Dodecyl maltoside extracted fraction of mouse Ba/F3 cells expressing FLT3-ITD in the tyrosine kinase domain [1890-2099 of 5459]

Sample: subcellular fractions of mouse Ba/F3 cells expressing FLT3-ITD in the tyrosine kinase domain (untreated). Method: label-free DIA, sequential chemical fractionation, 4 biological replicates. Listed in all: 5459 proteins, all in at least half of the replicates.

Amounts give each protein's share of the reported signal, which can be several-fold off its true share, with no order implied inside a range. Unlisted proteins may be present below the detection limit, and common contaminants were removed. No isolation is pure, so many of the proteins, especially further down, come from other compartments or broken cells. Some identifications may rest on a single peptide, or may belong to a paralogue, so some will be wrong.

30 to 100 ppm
- Abcf1
- Abhd17b
- Abhd18
- Abracl
- Acad11
- Acad12
- Acp1
- Actbl2
- Actr1a
- Alg1
- Alg9
- Ano6
- Ap2a2
- Ap2s1
- Apbb1ip
- Apobr
- Arl8a
- Arpc4
- Arpc5
- Atg9a
- Atpaf1
- Atxn2l
- B3galt6
- B4gat1
- Bag5
- Bclaf1
- Btf3
- Card19
- Cbr4
- Cbx5
- Ccdc167
- Cct6a
- Cct7
- Cd37
- Cdc42se2
- Cdca3
- Cds2
- Cers4
- Chchd4
- Cltb
- Cnpy4
- Copg1
- Coq8a
- Crls1
- Csnk2a1
- Ddb1
- Dnajc1
- Drap1
- Eci2
- Efcc1
- Efr3a
- Eif3m
- Erap1
- Esd
- Ext2
- F10
- F2r
- Fam8a1
- Fermt3
- Fkbp3
- Fkbp5
- Flna
- Fmnl1
- Foxred1
- Fut7
- Galk1
- Galnt6
- Gimap1
- Gla
- Glyr1
- Gnpat
- Gorasp1
- Gramd4
- H2-DMb2
- Hagh
- Has1
- Hmgb1
- Hnrnpll
- Hsph1
- Icmt
- Itfg1
- Itga6
- Itgav
- Itprip
- Kcnn4
- Kpna1
- Larp4b
- Lemd2
- Lmbrd1
- Lrrc8c
- Lsm4
- Lta4h
- Man1b1
- Manba
- Mettl9
- Mfsd1
- Mmgt1
- Mrm3
- Msl3
- Mtnd4
- Mul1
- Myef2
- Myo1g
- Nars
- Ncbp1
- Ndst1
- Ngrn
- Nit1
- Nme1
- Nme3
- Nt5c3b
- Nudt9
- Osbpl11
- Pag1
- Parp1
- Pcna
- Pdcd6ip
- Pdia5
- Pdp1
- Pet100
- Pet117
- Pgm1
- Picalm
- Pithd1
- Pld4
- Plk1
- Pnpla6
- Ppa1
- Ppid
- Ppp1cc
- Ppp2ca
- Ppt1
- Prpf8
- Prrc2a
- Psmc4
- Psmc6
- Psmd13
- Psmd6
- Pura
- Rab37
- Ranbp2
- Rbm8a
- Rhox5
- Rmnd1
- Rpusd3
- Rtcb
- RTRAF
- S100a10
- Saraf
- Scel
- Sec24c
- Selenok
- Sema4d
- Set
- Sf3a3
- Sf3b6
- Sh3bgrl
- Sike1
- Slc12a9
- Slc25a15
- Slc25a19
- Slc25a28
- Slc25a51
- Slc35b4
- Slc43a1
- Slc9a1
- Smim13
- Smim8
- Snap47
- Snrnp200
- Snrpd1
- Sntb2
- Soat1
- Sqstm1
- Srgn
- Srm
- Ssrp1
- Steap3
- Stfa1
- Stk26
- Stxbp2
- Sun2
- Syngr1
- Tapbpl
- Tmbim6
- Tmem143
- Tmem222
- Tmem63a
- Tmub2
- Top2a
- Trmt11
- Ttyh3
- Tuba4a
- Tusc3
- Txnrd2
- Uba3
- Ubap2l
- Ubiad1
- Uchl5
- Usp14
- Vps13a
- Vps26b
- Xpnpep3
- Xrn2
- Ywhaq
- Zbtb4
- Zdhhc20
- Zfr
- Znf593
- Zw10